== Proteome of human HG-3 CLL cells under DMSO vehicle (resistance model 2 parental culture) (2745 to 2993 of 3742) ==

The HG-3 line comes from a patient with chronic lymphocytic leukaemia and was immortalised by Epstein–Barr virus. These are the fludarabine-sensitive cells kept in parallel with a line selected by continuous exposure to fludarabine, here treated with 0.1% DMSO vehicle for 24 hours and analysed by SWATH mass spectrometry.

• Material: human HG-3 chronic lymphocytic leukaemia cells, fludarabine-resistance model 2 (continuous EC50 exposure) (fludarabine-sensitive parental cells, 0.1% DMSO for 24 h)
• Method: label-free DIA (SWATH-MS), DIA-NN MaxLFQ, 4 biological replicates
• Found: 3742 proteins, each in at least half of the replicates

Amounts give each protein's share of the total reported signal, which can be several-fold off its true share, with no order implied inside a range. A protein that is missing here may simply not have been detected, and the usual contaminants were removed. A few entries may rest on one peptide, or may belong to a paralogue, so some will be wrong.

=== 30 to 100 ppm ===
• AASDHPPT
• AATF
• ABCC1
• ABHD11
• ABRACL
• ACTR8
• ADPGK
• ADPRH
• AGFG2
• AIDA
• AKAP13
• AKT2
• ALCAM
• ANAPC5
• ANAPC7
• APLF
• APTX
• ARHGAP15
• ARMT1
• ARPC1A
• AVEN
• BAZ2A
• BCKDHB
• BOD1L1
• BPNT2
• BRAT1
• C9orf78
• CAMK1D
• CAMK2G
• CAPZA2
• CASC3
• CCDC51
• CD82
• CDC16
• CDK5
• CHD8
• CHM
• CHTOP
• CLPTM1
• CLPTM1L
• CLTB
• CMTR1
• CNOT10
• COMMD2
• CPNE8
• CPPED1
• CPSF4
• CR2
• CRYL1
• CSNK2A2
• CTR9
• CZIB
• DCTD
• DDX55
• DHPS
• DHRS1
• DHRS11
• DHX37
• DUS3L
• DYNLT1
• ECI2
• EED
• ELP3
• ENGASE
• EP400
• EPB41
• EPS15L1
• ERCC3
• EXOC1
• EXOC2
• EXOC3
• EXOC7
• EXOSC5
• FBXO7
• FOCAD
• GCLC
• GID8
• GLCCI1
• GLG1
• GNA13
• GNPDA2
• GOLGA2
• GOLGA7
• GPATCH11
• GPATCH8
• GSK3B
• GTF3C1
• HAX1
• HEATR5B
• HELLS
• HEXB
• HIBADH
• HMCES
• HMGB1
• HSD17B8
• HSF1
• HSPA13
• HTRA2
• IFIT5
• INO80E
• INTS13
• ITPK1
• KRI1
• LEMD2
• LETMD1
• LLPH
• LMF2
• LRPAP1
• LRSAM1
• LSG1
• MAPK1IP1L
• MARCHF5
• MCRIP1
• MDC1
• MED30
• MEF2D
• METAP2
• METTL14
• MFN2
• MIDEAS
• MINK1
• MMAA
• MPHOSPH10
• MRFAP1
• MRPL3
• MRPL44
• MRPS6
• MT-ND5
• MTFP1
• MTMR14
• MTOR
• MTX1
• MYCBP2
• MYO18A
• NAA25
• NCBP3
• NCOR1
• NDE1
• NELFCD
• NEMF
• NFKBIB
• NIBAN1
• NOL8
• NOP16
• NT5DC3
• NUDT4
• NUP58
• OAS3
• ORC5
• OXSM
• PAK1
• PANK4
• PARL
• PARP9
• PAX5
• PCCB
• PCF11
• PCM1
• PCYOX1
• PCYT1A
• PDE6D
• PDHX
• PEX11B
• PHF23
• PHRF1
• PIN1
• PIP5K1C
• PLOD3
• PNKP
• PNPO
• POLR1E
• POLR3F
• PPIL2
• PPP2R5A
• PPP2R5E
• PPP6R2
• PTGR3
• PTRH2
• RAB10
• RAB38
• RAB5A
• RALA
• RAP2B
• RBM4
• RING1
• RINT1
• RIOK1
• RNF20
• RPL7L1
• RRP8
• SBF1
• SDAD1
• SENP1
• SENP3
• SETD3
• SHOC2
• SLC1A5
• SLC25A20
• SLC25A4
• SMNDC1
• SNX8
• SRPK1
• STARD7
• STAT6
• STRIP1
• STT3B
• STX11
• STX18
• SYNE2
• SYNRG
• TATDN1
• TBCEL
• TCF25
• TEX264
• TFCP2
• THEM6
• THOC1
• TIA1
• TIMM29
• TM9SF4
• TMED8
• TMEM205
• TMEM230
• TRAPPC2L
• TRIM33
• TRMT2A
• TSSC4
• TTC9
• TUT1
• TXNRD2
• UBA7
• UBQLN2
• UFSP2
• UNC13D
• USF2
• USP24
• VPS26B
• WAC
• WASHC4
• WDR33
• WDR43
• WDR54
• WDR6
• YME1L1
• ZC3H7A
• ZFP91
• ZGPAT
• ZNF318
• ZNF622